CAND7 (Protein CANDIDATE G-PROTEIN COUPLED RECEPTOR 7), Arabidopsis thaliana

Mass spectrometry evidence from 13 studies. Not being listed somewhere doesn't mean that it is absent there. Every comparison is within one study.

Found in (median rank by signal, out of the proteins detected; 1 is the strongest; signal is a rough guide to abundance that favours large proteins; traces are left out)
• root — #2500 of 7100 (4 studies, 2000 to 4700)
• seed — #2600 of 7800 (1 study)
• mature pollen — #2000 of 3700 (1 study)
• seedling — #2500 of 4900 (3 studies, 1800 to 4400)

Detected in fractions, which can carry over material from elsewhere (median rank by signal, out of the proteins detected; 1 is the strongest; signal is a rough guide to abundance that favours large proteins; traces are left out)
• cultured cells, clathrin-coated vesicles — #290 of 3400 (1 study)
• root, plasma membrane — #720 of 4800 (1 study)

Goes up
• Arabidopsis thaliana plants; nitrogen starvation vs control with nitrogen, in atg5 knockout: 2.6× (n=4)
• Arabidopsis thaliana plants; nitrogen starvation vs control with nitrogen, in atg7 knockout: 2.3× (n=4)
• Arabidopsis thaliana plants; nitrogen starvation vs control with nitrogen, in atg8 nine-gene mutant: 3.9× (n=4)

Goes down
• Arabidopsis thaliana Col-0 plants; carbon starvation vs control with carbon: 1.9× (n=4)

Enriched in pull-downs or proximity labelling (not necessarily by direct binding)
• anti-GFP pull-downs from nuclear extracts of induced inflorescences of Arabidopsis thaliana pSPL:SPL-GFP pAP1:AP1-GR ap1 cal plants at 9 days after induction vs nuclear extracts of induced inflorescences of Arabidopsis thaliana pSPL:SPL-GFP pAP1:AP1-GR ap1 cal plants at 9 days after induction; SPL-GFP anti-GFP pull-down vs input: 3.9× (n=4)